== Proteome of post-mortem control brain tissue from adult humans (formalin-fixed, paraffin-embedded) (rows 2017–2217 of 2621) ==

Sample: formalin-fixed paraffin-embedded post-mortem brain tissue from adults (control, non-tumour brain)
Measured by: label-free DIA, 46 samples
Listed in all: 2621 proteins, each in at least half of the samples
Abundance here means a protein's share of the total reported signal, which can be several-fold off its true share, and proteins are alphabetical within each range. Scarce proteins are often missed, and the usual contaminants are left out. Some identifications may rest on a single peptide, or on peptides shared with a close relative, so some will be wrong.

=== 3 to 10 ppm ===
AAMDC
AARSD1
ABHD10
ACACA
ACOT8
ACSF3
ACSL1
ACSL3
ACSL6
AGA
AKAP5
AMDHD2
APBA1
ARFGEF3
ARFIP2
ARHGEF11
ATG2B
ATG4B
ATP5MK
ATPAF1
BCKDK
BOLA1
BRSK2
C11orf54
C1QTNF4
CABP1
CAMK1D
CAMSAP1
CAMSAP2
CAST
CCAR2
CD38
CDK18
CFH
CHCHD4
CHDH
CLASP1
CLIC4
CNDP1
COQ7
CPM
CPNE2
CUEDC1
DAAM2
DAZAP1
DLG3
DLGAP4
DUSP23
EIF3D
EIF3F
EIF3K
EIF3L
EIF4E
EIF4G3
ELMO2
ELOC
EMC6
EPB42
EPHA4
EPS15L1
ERO1A
EXOC3
EXOC8
FBLL1
FCHO1
FNTA
GABRB2
GATD1
GCSH
GEMIN5
GLG1
GOLGA7
GOLGA7B
GOLM2
GPNMB
GTF2I
HARS1
HECW2
HOPX
HSDL1
IDH3G
IGSF1
ITGB4
KATNB1
KIF5C
KLC1
KLC2
KPNA3
LIMK1
LRG1
LRRC4B
LRRC57
LYSMD1
M6PR
MACROH2A2
MAVS
MIEF1
MINDY1
MSRB2
MTX2
NDUFAF8
NDUFS5
NEDD4L
NEMF
NUAK1
NUDT16
PABPC4
PAIP1
PANK2
PCDHGC3
PDE4B
PHLDB1
PHYHD1
PLCG1
PLEKHA1
PLGRKT
PLXDC2
PNMA8B
PPP1R12A
PPP1R9B
PPP2R5B
PPP2R5E
PREB
PRPF19
PSPH
PTGR3
PTPRE
RAC3
RALGAPB
RALY
RASGRF2
RBP1
RCN1
REEP6
RNF11
RO60
RPL34
RPS17
RPS6KA2
RTRAF
SCAMP5
SCN2B
SERBP1
SF3A3
SF3B2
SH3KBP1
SHC3
SHPK
SKIC2
SLC22A23
SLC25A13
SLC27A1
SLC6A9
SMAP2
SMC1A
SNPH
SNRPD1
SNTB2
SNU13
SNX17
SRRT
SSR4
STMN3
STT3B
STX6
SUCLG2
SYT5
TACC1
TAOK1
TAX1BP3
TBC1D4
THOP1
TIAL1
TIMM9
TKFC
TM9SF4
TMED10
TNIK
TOR1AIP1
TPR
TRA2A
TRAPPC9
TRIM25
TSC2
TSC22D4
TTLL12
TTYH2
TXNRD1
UBA5
UNC13A
UROD
VKORC1
VWF
WDR54
WIPF3
XPNPEP1
XPOT
YKT6
ZDHHC20
ZFYVE19
ZNF568